# CFB, Complement factor B, Sus scrofa [Q03710]

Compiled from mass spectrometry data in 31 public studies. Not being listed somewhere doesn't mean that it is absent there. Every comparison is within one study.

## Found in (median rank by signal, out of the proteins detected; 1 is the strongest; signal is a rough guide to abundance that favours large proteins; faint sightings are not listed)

cerebrospinal fluid [rank 30 of 740 (1 study)]
breast [rank 74 of 2200 (1 study)]
pituitary gland [rank 210 of 6400 (1 study)]
blood serum [rank 53 of 320 (1 study)]
lung [rank 240 of 4600 (1 study)]
lung upper lobe [rank 190 of 2900 (1 study)]
right atrium [rank 270 of 5200 (1 study)]
ileum [rank 230 of 3300 (1 study)]
artery [rank 210 of 2100 (1 study)]
left ventricle [rank 350 of 5000 (1 study)]
lung lower lobe [rank 280 of 3200 (1 study)]
right ventricle [rank 360 of 5000 (1 study)]
duodenum [rank 330 of 3500 (1 study)]
left atrium [rank 410 of 5200 (1 study)]
stomach pylorus [rank 390 of 3000 (1 study)]
jejunum (Sus scrofa domesticus with Porcine epidemic diarrhea virus) [rank 290 of 1300 (1 study)]
adenohypophysis [rank 460 of 2600 (1 study)]
jejunum [rank 350 of 1300 (1 study)]
maxillary alveolar bone [rank 200 of 430 (1 study)]
mandibular alveolar bone [rank 210 of 400 (1 study)]
jejunum [rank 660 of 3500 (1 study)]
distal colon [rank 670 of 3200 (1 study)]
lung [rank 590 of 2400 (1 study)]
skeletal muscle [rank 640 of 2600 (2 studies, 420 to 870)]
heart left ventricle [rank 660 of 2400 (2 studies, 560 to 770)]
liver [rank 840 of 3700 (2 studies, 590 to 1100)]
heart [rank 580 of 1700 (3 studies, 390 to 670)]
fermented sausage (Sus scrofa with Lactococcus lactis) [rank 630 of 1900 (1 study)]
longissimus dorsi muscle [rank 1100 of 5100 (1 study)]
stomach fundus [rank 790 of 2400 (1 study)]
heart [rank 600 of 1400 (1 study)]
cecum [rank 1100 of 3500 (1 study)]
liver [rank 730 of 1500 (1 study)]
proximal colon [rank 1100 of 3500 (1 study)]
skeletal muscle (thigh) [rank 790 of 1700 (1 study)]
endometrium [rank 1500 of 5100 (1 study)]
skeletal muscle (upper arm) [rank 1000 of 1600 (1 study)]
pancreas [rank 2000 of 6000 (1 study)]
granulosa cells [rank 1900 of 4300 (1 study)]
kidney [rank 1800 of 3300 (1 study)]
caudate nucleus [rank 2700 of 5100 (1 study)]

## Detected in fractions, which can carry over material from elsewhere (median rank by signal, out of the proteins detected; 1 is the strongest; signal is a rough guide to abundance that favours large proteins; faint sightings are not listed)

blood plasma, depleted of abundant proteins [rank 30 of 620 (2 studies, 28 to 31)]
blood serum, depleted of abundant proteins [rank 24 of 390 (1 study)]
breast, decellularized extracellular matrix [rank 340 of 1300 (1 study)]
kidney, cytosol [rank 430 of 1600 (1 study)]
artery, decellularized extracellular matrix [rank 540 of 2400 (1 study)]
liver, microsomes [rank 530 of 1800 (1 study)]

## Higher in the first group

6 months vs 0 months old, large-body Lijiang pigs — longissimus dorsi muscle of large-body Lijiang pigs — 2.5-fold (n=3)

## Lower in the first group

GHR knockout vs wild type — adenohypophysis of 6-month-old pigs — 1.6-fold (n=4)
abdominal sepsis with early APRV vs sham laparotomy — blood plasma of female Yorkshire pigs depleted of abundant proteins, 36 h into the experiment — 1.7-fold (n=4)